# ZMO0234 – Probable periplasmic serine endoprotease DegP-like in Zymomonas mobilis

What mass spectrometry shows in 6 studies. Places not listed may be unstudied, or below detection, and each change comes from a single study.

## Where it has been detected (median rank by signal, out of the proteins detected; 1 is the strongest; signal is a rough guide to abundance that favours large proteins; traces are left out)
  cultured cells — rank 130 of 1500 (6 studies, 99 to 270)

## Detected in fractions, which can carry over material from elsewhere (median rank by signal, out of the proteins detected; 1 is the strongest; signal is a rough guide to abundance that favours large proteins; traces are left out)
  cultured cells, culture medium — rank 79 of 1200 (1 study)

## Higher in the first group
  cell pellets of Zymomonas mobilis ZM4 expressing Caulobacter crescentus glycosyl hydrolase GH3 | cellobiose-adapted growth vs glucose growth | 1.7x (n=3)
  Zymomonas mobilis ZM4 cultures grown anaerobically | 0.6 M ethanol vs untreated minimal medium | 1.6x (n=3)
  Zymomonas mobilis ZM4 cultures grown anaerobically | 0.8 M ethanol vs untreated minimal medium | 1.7x (n=3)
  Zymomonas mobilis ZM4 cultures grown anaerobically | 0.1 M isobutanol vs untreated minimal medium | 1.7x (n=4)
  Zymomonas mobilis ZM4 cultures grown anaerobically | 0.15 M isobutanol vs untreated minimal medium | 2.2x (n=4)

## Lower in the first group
  extracellular fraction (culture supernatant) of Zymomonas mobilis ZM4 expressing Caulobacter crescentus glycosyl hydrolase GH3 | cellobiose-adapted growth vs glucose growth | 1.7x (n=3)
  extracellular fraction (culture supernatant) of Zymomonas mobilis ZM4 expressing Caulobacter crescentus glycosyl hydrolase GH3 | sucrose-adapted growth vs glucose growth | 1.6x (n=3)